# Pdia4, Protein disulfide-isomerase A4, Rattus norvegicus

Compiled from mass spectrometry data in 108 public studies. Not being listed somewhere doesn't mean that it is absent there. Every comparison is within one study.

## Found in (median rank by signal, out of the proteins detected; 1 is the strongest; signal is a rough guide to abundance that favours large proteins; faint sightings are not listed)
R28 cells	#10 of 4200 (1 study)
heart primordium	#99 of 7200 (1 study)
primitive heart tube	#110 of 7100 (1 study)
cardiomyocyte-neuron co-culture	#77 of 2500 (1 study)
INS-1E cells	#120 of 6300 (2 studies, 31 to 220)
neurointermediate lobe of pituitary	#140 of 7400 (2 studies, 130 to 150)
INS-1 832/13 cells	#100 of 3200 (1 study)
RCS cells	#110 of 3400 (1 study)
prostate	#120 of 3900 (1 study)
liver microtissues	#59 of 880 (1 study)
INS-1 cells	#180 of 5000 (1 study)
liver	#170 of 3000 (14 studies, middle half 150 to 230)
cardiac fibroblasts	#200 of 2800 (1 study)
bone marrow mesenchymal stromal cells	#360 of 7300 (1 study)
submandibular gland	#320 of 4700 (1 study)
astrocytes	#240 of 2200 (2 studies, 160 to 310)
cardiomyocytes	#350 of 3500 (4 studies, 130 to 410)
testis	#340 of 3000 (4 studies, 290 to 420)
lung	#490 of 5100 (3 studies, 290 to 580)
primary hepatocytes	#320 of 2200 (1 study)
ovary	#340 of 2400 (1 study)
oligodendrocyte precursor cells	#420 of 3400 (1 study)
spinal cord	#550 of 5500 (4 studies, 240 to 890)
colon	#350 of 1800 (1 study)
NR8383 cells	#510 of 3700 (2 studies, 290 to 740)
spleen	#440 of 2600 (1 study)
right atrium	#650 of 5700 (1 study)
glomerulus	#670 of 6200 (1 study)
left atrium	#680 of 5600 (1 study)
lateral septum	#560 of 3800 (1 study)
periodontal ligament	#230 of 600 (1 study)
thymus	#590 of 3800 (1 study)
skin	#270 of 780 (1 study)
cortical neurons	#560 of 3300 (2 studies, 520 to 590)
C6 cells	#320 of 1100 (2 studies, 280 to 350)
ependymal cells	#330 of 1100 (1 study)
kidney tubules	#760 of 5900 (1 study)
atrial cardiomyocytes	#660 of 4400 (1 study)
PC12 cells	#640 of 3700 (2 studies, 620 to 660)
cultured neuronal cells	#890 of 6300 (1 study)
trigeminal ganglion	#900 of 4800 (1 study)
bronchoalveolar lavage fluid	#440 of 1100 (1 study)
left ventricle	#1000 of 5400 (1 study)
right ventricle	#1000 of 5300 (1 study)
NR8383 macrophages	#540 of 1300 (1 study)
kidney	#1000 of 4000 (6 studies, 680 to 1600)
biotube graft	#630 of 1600 (1 study)
heart ventricle	#820 of 2100 (1 study)
heart	#1100 of 4100 (10 studies, middle half 910 to 1800)
heart left ventricle	#1100 of 3300 (4 studies, 360 to 1900)
medial prefrontal cortex	#1300 of 4500 (1 study)
blood	#700 of 1400 (1 study)
medial amygdala	#1300 of 4500 (1 study)
skeletal muscle	#1100 of 2600 (2 studies)
cerebellar white matter	#1500 of 4900 (1 study)
hippocampus	#1600 of 4600 (8 studies, middle half 1000 to 1800)
cerebral cortex	#1400 of 3900 (1 study)
nucleus accumbens	#1800 of 5900 (2 studies, 1200 to 2400)
frontal cortex	#1800 of 5800 (2 studies, 1000 to 2600)
urine	#1000 of 1900 (1 study)
cerebellum molecular layer	#1800 of 5100 (1 study)
brain	#1500 of 3200 (9 studies, middle half 1500 to 2100)
neocortex	#1900 of 3300 (1 study)
Sertoli cells	#2600 of 4400 (1 study)
spermatocytes	#2900 of 4300 (1 study)
spermatids	#2900 of 4200 (1 study)

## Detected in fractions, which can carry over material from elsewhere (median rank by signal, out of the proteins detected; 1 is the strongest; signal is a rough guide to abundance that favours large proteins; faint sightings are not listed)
cardiomyocytes, membranes and myofilaments	#30 of 1500 (1 study)
INS-1E cells, membranes	#150 of 9300 (1 study)
L6 myoblasts, membranes	#230 of 6200 (1 study)
liver, microsomes	#250 of 5400 (1 study)
right ventricle, mitochondria	#200 of 2500 (1 study)
NR8383 cells, culture medium	#170 of 780 (1 study)
neonatal ventricular myocytes, culture medium	#160 of 620 (1 study)
hippocampus, synaptoneurosomes	#480 of 3800 (1 study)
INS-1E cells, nucleus	#860 of 9300 (1 study)
frontal cortex, synaptosomes	#750 of 6700 (1 study)
PC12 cells, culture medium	#470 of 1900 (1 study)
cultured neurons, membranes	#640 of 2300 (1 study)

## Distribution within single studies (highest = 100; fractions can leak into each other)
liver 100, testis 31, spleen 18, lung 17, down to brain 3
testis 100, lung 59, kidney 37, skeletal muscle 26
liver 100, testis 50, kidney 19, brain 12
angiotumoroids 100, microvascular fragment spheroids 61, tumor cell spheroids 46
fractions of INS-1E cells: membranes 100, whole 66, nucleus 25, cytoplasm 4

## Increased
angiotumoroid (tumor cells plus microvascular fragments) vs tumor cell spheroid — angiotumoroids of primary rat breast tumor cells co-cultured with adipose-derived microvascular fragments in low-attachment culture vs spheroids of primary rat breast tumor cells grown in low-attachment culture — 2.2× (n=4)
angiotumoroid (tumor cells plus microvascular fragments) vs microvascular fragment spheroid — angiotumoroids of primary rat breast tumor cells co-cultured with adipose-derived microvascular fragments in low-attachment culture vs spheroids of rat adipose-derived microvascular fragments grown in low-attachment culture — 1.6× (n=4)
MCAO with 14 days reperfusion vs sham — right cerebral cortex of adult rats — 1.6× (n=4)
Tbx18 transduction vs GFP transduction — neonatal rat ventricular myocytes in culture — 1.4× (n=5)

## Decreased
3 days of differentiation vs undifferentiated myoblasts — membrane-enriched fraction of rat L6 myoblast cell line differentiated into myotubes — 1.5× (n=3)
7-day myotubes vs undifferentiated myoblasts — membrane-enriched fraction of rat L6 myoblast cell line differentiated into myotubes — 1.7× (n=3)

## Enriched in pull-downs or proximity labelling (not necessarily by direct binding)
UV crosslinking vs no UV, after pacSph labelling — streptavidin pull-downs of pacSph-labelled sphingolipid-protein complexes from Sgpl1-knockout rat Ins1E cells — 3× (n=4, technical repeats)

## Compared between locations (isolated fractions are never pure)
brain vs liver — Rattus norvegicus — 7.5× lower (n=3)
cardiac fibroblasts vs cardiomyocytes — Rattus norvegicus — 1.8× higher (n=3)
cytoplasm vs total lysate — Rattus norvegicus INS-1E cells — 23× lower (n=3)
nucleus vs total lysate — Rattus norvegicus INS-1E cells — 2.8× lower (n=3)
kidney vs liver — Rattus norvegicus — 5.5× lower (n=3)
left atrium vs left ventricle — heart tissue of rats — 1.6× higher (n=3)
liver vs brain — Rattus norvegicus — 29× higher (n=8, technical repeats)
lung vs kidney — Rattus norvegicus — 1.5× higher (n=4)
skeletal muscle vs liver, both fresh frozen — Rattus norvegicus — 20× lower (n=4)
right atrium vs right ventricle — heart tissue of rats — 1.7× higher (n=3)
testis vs liver, both fresh frozen — Rattus norvegicus — 3× lower (n=4)
testis vs kidney — Rattus norvegicus — 2.8× higher (n=4)
testis vs liver — Rattus norvegicus — 2× lower (n=3)